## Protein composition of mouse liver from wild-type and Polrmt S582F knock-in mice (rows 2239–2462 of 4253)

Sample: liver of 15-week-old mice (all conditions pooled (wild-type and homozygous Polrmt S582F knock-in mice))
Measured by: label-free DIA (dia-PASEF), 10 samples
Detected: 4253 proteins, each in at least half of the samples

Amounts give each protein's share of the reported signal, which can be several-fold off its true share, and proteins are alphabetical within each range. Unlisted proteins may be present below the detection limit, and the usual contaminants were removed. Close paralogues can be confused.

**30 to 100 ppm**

| Gene | Protein name |
| --- | --- |
| Abca6 | ATP-binding cassette sub-family A member 6 |
| Abcf3 | ATP-binding cassette sub-family F member 3 |
| Abhd3 | Phospholipase ABHD3 |
| Acot7 | Cytosolic acyl coenzyme A thioester hydrolase |
| Acox3 | Peroxisomal acyl-coenzyme A oxidase 3 |
| Acss3 | Acyl-CoA synthetase short-chain family member 3, mitochondrial |
| Aftph | Aftiphilin |
| Amfr | E3 ubiquitin-protein ligase AMFR |
| Ankfy1 | Rabankyrin-5 |
| Anpep | Aminopeptidase N |
| Ap1g1 | AP-1 complex subunit gamma-1 |
| Ap1s1 | AP-1 complex subunit sigma-1A |
| Apoc4 | Apolipoprotein C-IV |
| Aqp1 | Aquaporin-1 |
| Araf | Serine/threonine-protein kinase A-Raf |
| Arfip1 | Arfaptin-1 |
| Arglu1 | Arginine and glutamate-rich protein 1 |
| Arih1 | E3 ubiquitin-protein ligase ARIH1 |
| Armc1 | Armadillo repeat-containing protein 1 |
| Atad1 | Outer mitochondrial transmembrane helix translocase |
| Atg16l1 | Autophagy-related protein 16-1 |
| Atp6v0a1 | V-type proton ATPase 116 kDa subunit a 1 |
| Babam1 | BRISC and BRCA1-A complex member 1 |
| Babam2 | BRISC and BRCA1-A complex member 2 |
| Bccip | BRCA2 and CDKN1A-interacting protein |
| Bloc1s3 | Biogenesis of lysosome-related organelles complex 1 subunit 3 |
| Bola3 | BolA-like protein 3 |
| C1qc | Complement C1q subcomponent subunit C |
| C9 | Complement component C9 |
| Ca14 | Carbonic anhydrase 14 |
| Cand2 | Cullin-associated NEDD8-dissociated protein 2 |
| Cc2d1a | Coiled-coil and C2 domain-containing protein 1A |
| Cd36 | Platelet glycoprotein 4 |
| Cd5l | CD5 antigen-like |
| Cdk5 | Cyclin-dependent kinase 5 |
| Chac2 | Putative glutathione-specific gamma-glutamylcyclotransferase 2 |
| Chd4 | Chromodomain-helicase-DNA-binding protein 4 |
| Cherp | Calcium homeostasis endoplasmic reticulum protein |
| Chil3 | Chitinase-like protein 3 |
| Chmp1b2 | Charged multivesicular body protein 1B2 |
| Ciao2a | Cytosolic iron-sulfur assembly component 2A |
| Ckm | Creatine kinase M-type |
| Cmah | Cytidine monophosphate-N-acetylneuraminic acid hydroxylase |
| Cpn1 | Carboxypeptidase N catalytic chain |
| Ctsl | Procathepsin L |
| Cul3 | Cullin-3 |
| Cyp4f14 | Leukotriene-B4 omega-hydroxylase 3 |
| Ddah2 | Putative hydrolase DDAH2 |
| Dnajb2 | DnaJ homolog subfamily B member 2 |
| Dnph1 | 5-hydroxymethyl-dUMP N-hydrolase |
| Ecm1 | Extracellular matrix protein 1 |
| Eftud2 | 116 kDa U5 small nuclear ribonucleoprotein component |
| Eif2b4 | Translation initiation factor eIF2B subunit delta |
| Eipr1 | EARP and GARP complex-interacting protein 1 |
| Elob | Elongin-B |
| Elp1 | Elongator complex protein 1 |
| Emc1 | ER membrane protein complex subunit 1 |
| Emd | Emerin |
| Epb41l5 | Band 4.1-like protein 5 |
| Eps15 | Epidermal growth factor receptor substrate 15 |
| Fabp3 | Fatty acid-binding protein, heart |
| Fads2 | Acyl-CoA 6-desaturase |
| Fam234a | Protein FAM234A |
| Fbxo22 | F-box only protein 22 |
| Fbxo6 | F-box only protein 6 |
| Fkbp15 | FK506-binding protein 15 |
| Flii | Protein flightless-1 homolog |
| Flot1 | Flotillin-1 |
| Fmo2 | Dimethylaniline monooxygenase [N-oxide-forming] 2 |
| Fn3krp | Ketosamine-3-kinase |
| Galns | N-acetylgalactosamine-6-sulfatase |
| Gapvd1 | GTPase-activating protein and VPS9 domain-containing protein 1 |
| Gatd1 | Glutamine amidotransferase-like class 1 domain-containing protein 1 |
| Git1 | ARF GTPase-activating protein GIT1 |
| Glb1 | Beta-galactosidase |
| Gnai3 | Guanine nucleotide-binding protein G(i) subunit alpha-3 |
| Gns | N-acetylglucosamine-6-sulfatase |
| Golim4 | Golgi integral membrane protein 4 |
| Gopc | Golgi-associated PDZ and coiled-coil motif-containing protein |
| Gpx3 | Glutathione peroxidase 3 |
| Grcc10 | Protein C10 |
| Gtpbp4 | GTP-binding protein 4 |
| Hax1 | HCLS1-associated protein X-1 |
| Hmox1 | Heme oxygenase 1 |
| Hsd3b7 | 3 beta-hydroxysteroid dehydrogenase type 7 |
| Hspa13 | Heat shock 70 kDa protein 13 |
| Ifitm3 | Interferon-induced transmembrane protein 3 |
| Igtp | Immunity-related GTPase family M protein 3 |
| Itpr2 | Inositol 1,4,5-trisphosphate-gated calcium channel ITPR2 |
| Klkb1 | Plasma kallikrein |
| Lamtor1 | Ragulator complex protein LAMTOR1 |
| Lancl1 | Glutathione S-transferase LANCL1 |
| Larp1 | La-related protein 1 |
| Larp4b | La-related protein 4B |
| Lars2 | Probable leucine--tRNA ligase, mitochondrial |
| Lcat | Phosphatidylcholine-sterol acyltransferase |
| Lgals3 | Galectin-3 |
| Lias | Lipoyl synthase, mitochondrial |
| Lims1 | LIM and senescent cell antigen-like-containing domain protein 1 |
| Lrba | Lipopolysaccharide-responsive and beige-like anchor protein |
| Lrrc40 | Leucine-rich repeat-containing protein 40 |
| Lsm4 | U6 snRNA-associated Sm-like protein LSm4 |
| Luc7l2 | Putative RNA-binding protein Luc7-like 2 |
| Luc7l3 | Luc7-like protein 3 |
| Lzic | Protein LZIC |
| Magoh/Magohb | Protein mago nashi homolog |
| Map2k4 | Dual specificity mitogen-activated protein kinase kinase 4 |
| Mfn1 | Mitofusin-1 |
| Mipep | Mitochondrial intermediate peptidase |
| Mlxipl | Carbohydrate-responsive element-binding protein |
| Mob1b/Mob1a | MOB kinase activator 1B |
| Mov10 | Putative helicase MOV-10 |
| Moxd1 | DBH-like monooxygenase protein 1 |
| Mrpl11 | Large ribosomal subunit protein uL11m |
| Mrpl14 | Large ribosomal subunit protein uL14m |
| Mrpl23 | Large ribosomal subunit protein uL23m |
| Mrpl41 | Large ribosomal subunit protein mL41 |
| Mrpl45 | Large ribosomal subunit protein mL45 |
| Mrpl47 | Large ribosomal subunit protein uL29m |
| Mrpl55 | Large ribosomal subunit protein mL55 |
| Mrps12 | Small ribosomal subunit protein uS12m |
| Mrps15 | Small ribosomal subunit protein uS15m |
| Mrps35 | Small ribosomal subunit protein mS35 |
| Mrrf | Ribosome-recycling factor, mitochondrial |
| Mtfr1l | Mitochondrial fission regulator 1-like |
| Mug2 | Murinoglobulin-2 |
| Mylk | Myosin light chain kinase, smooth muscle |
| Nasp | Nuclear autoantigenic sperm protein |
| Nck1 | SH2/SH3 adapter protein Nck1 |
| Ndufaf2 | NADH dehydrogenase [ubiquinone] 1 alpha subcomplex assembly factor 2 |
| Necap1 | Adaptin ear-binding coat-associated protein 1 |
| Nfia | Nuclear factor 1 A-type |
| Nfib | Nuclear factor 1 B-type |
| Nme3 | Nucleoside diphosphate kinase 3 |
| Nrbf2 | Nuclear receptor-binding factor 2 |
| Nsdhl | Sterol-4-alpha-carboxylate 3-dehydrogenase, decarboxylating |
| Nucb2 | Nucleobindin-2 |
| Nucks1 | Nuclear ubiquitous casein and cyclin-dependent kinase substrate 1 |
| Nudt16 | U8 snoRNA-decapping enzyme |
| Nup155 | Nuclear pore complex protein Nup155 |
| Nup93 | Nuclear pore complex protein Nup93 |
| Nutf2 | Nuclear transport factor 2 |
| Ogn | Mimecan |
| Opa3 | Optic atrophy 3 protein homolog |
| Osbpl1a | Oxysterol-binding protein-related protein 1 |
| Oxsr1 | Serine/threonine-protein kinase OSR1 |
| P01643 | Ig kappa chain V-V region MOPC 173 |
| P01644 | Ig kappa chain V-V region HP R16.7 |
| P01657 | Ig kappa chain V-III region PC 2413 |
| Paqr9 | Membrane progesterone receptor epsilon |
| Parp9 | Protein mono-ADP-ribosyltransferase PARP9 |
| Pcnp | PEST proteolytic signal-containing nuclear protein |
| Pdk1 | [Pyruvate dehydrogenase (acetyl-transferring)] kinase isozyme 1, mitochondrial |
| Pex16 | Peroxisomal membrane protein PEX16 |
| Pfdn5 | Prefoldin subunit 5 |
| Pfdn6 | Prefoldin subunit 6 |
| Pigr | Polymeric immunoglobulin receptor |
| Pnkp | Bifunctional polynucleotide phosphatase/kinase |
| Ppil1 | Peptidyl-prolyl cis-trans isomerase-like 1 |
| Prps2 | Ribose-phosphate pyrophosphokinase 2 |
| Prpsap2 | Phosphoribosyl pyrophosphate synthase-associated protein 2 |
| Prrc2c | Protein PRRC2C |
| Psmf1 | Proteasome inhibitor PI31 subunit |
| Pts | 6-pyruvoyl tetrahydrobiopterin synthase |
| Pwp1 | Periodic tryptophan protein 1 homolog |
| Pxn | Paxillin |
| Q9CRC3 | UPF0235 protein C15orf40 homolog |
| Q9CYS6 | Uncharacterized protein C2orf72 homolog |
| Rabggtb | Geranylgeranyl transferase type-2 subunit beta |
| Rdh14 | Retinol dehydrogenase 14 |
| Rfk | Riboflavin kinase |
| Rhot1 | Mitochondrial Rho GTPase 1 |
| Rigi | Antiviral innate immune response receptor RIG-I |
| Rilp | Rab-interacting lysosomal protein |
| Rnaset2a/Rnaset2b | Ribonuclease T2-A |
| Rpia | Ribose-5-phosphate isomerase |
| Rwdd1 | RWD domain-containing protein 1 |
| Saa4 | Serum amyloid A-4 protein |
| Sbds | Ribosome maturation protein SBDS |
| Scfd2 | Sec1 family domain-containing protein 2 |
| Sdr39u1 | Epimerase family protein SDR39U1 |
| Serpina3n | Serine protease inhibitor A3N |
| Serpinb6 | Serpin B6 |
| Skic3 | Superkiller complex protein 3 |
| Slc22a1 | Solute carrier family 22 member 1 |
| Slc30a9 | Proton-coupled zinc antiporter SLC30A9, mitochondrial |
| Smarca5 | SWI/SNF-related matrix-associated actin-dependent regulator of chromatin subfamily A member 5 |
| Smarcc2 | SWI/SNF complex subunit SMARCC2 |
| Snca | Alpha-synuclein |
| Snf8 | Vacuolar-sorting protein SNF8 |
| Snw1 | SNW domain-containing protein 1 |
| Snx9 | Sorting nexin-9 |
| Sod3 | Extracellular superoxide dismutase [Cu-Zn] |
| Sorbs3 | Vinexin |
| Spryd4 | SPRY domain-containing protein 4 |
| Sra1 | Steroid receptor RNA activator 1 |
| Srr | Serine racemase |
| Steap3 | Metalloreductase STEAP3 |
| Strn | Striatin |
| Strn3 | Striatin-3 |
| Stt3b | Dolichyl-diphosphooligosaccharide--protein glycosyltransferase subunit STT3B |
| Supt4h1a/Supt4h1b | Transcription elongation factor SPT4-A |
| Thyn1 | Thymocyte nuclear protein 1 |
| Timm17b | Mitochondrial import inner membrane translocase subunit Tim17-B |
| Timm23 | Mitochondrial import inner membrane translocase subunit Tim23 |
| Tjp3 | Tight junction protein ZO-3 |
| Tmx2 | Thioredoxin-related transmembrane protein 2 |
| Tra2a | Transformer-2 protein homolog alpha |
| Tsfm | Elongation factor Ts, mitochondrial |
| Tsg101 | Tumor susceptibility gene 101 protein |
| Ube2h | Ubiquitin-conjugating enzyme E2 H |
| Ube2r2 | Ubiquitin-conjugating enzyme E2 R2 |
| Ubl4a | Ubiquitin-like protein 4A |
| Ubxn4 | UBX domain-containing protein 4 |
| Uck1 | Uridine-cytidine kinase 1 |
| Ugt1a9 | UDP-glucuronosyltransferase 1A9 |
| Usp9x | Ubiquitin carboxyl-terminal hydrolase 9X |
| Vps25 | Vacuolar protein-sorting-associated protein 25 |
| Vps45 | Vacuolar protein sorting-associated protein 45 |
| Vps4a | Vacuolar protein sorting-associated protein 4A |
| Wdr5 | WD repeat-containing protein 5 |
| Ykt6 | Synaptobrevin homolog YKT6 |
| Ythdf2 | YTH domain-containing family protein 2 |
| Zfyve19 | Abscission/NoCut checkpoint regulator |